## Fructosyl-lysine

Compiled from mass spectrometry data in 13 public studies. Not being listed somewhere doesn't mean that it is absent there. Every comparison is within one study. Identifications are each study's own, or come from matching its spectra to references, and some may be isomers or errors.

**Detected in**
- blood serum (Homo sapiens) | 2 studies
- stool (Homo sapiens) | 1 study
- feces (Homo sapiens) | 1 study
- whole insects (Insecta) | 1 study
- kidney (Mus musculus) | 1 study
- feces (Mus musculus) | 1 study
- small intestinal content (Mus musculus) | 1 study
- jejunum (Mus musculus) | 1 study
- heart (Mus musculus) | 1 study
- liver (Mus musculus) | 1 study
- red blood cells (Plasmodium falciparum with Homo sapiens) | 1 study
- several tissues (Punica granatum) | 1 study
- feces (microbial community with Mus musculus) | 1 study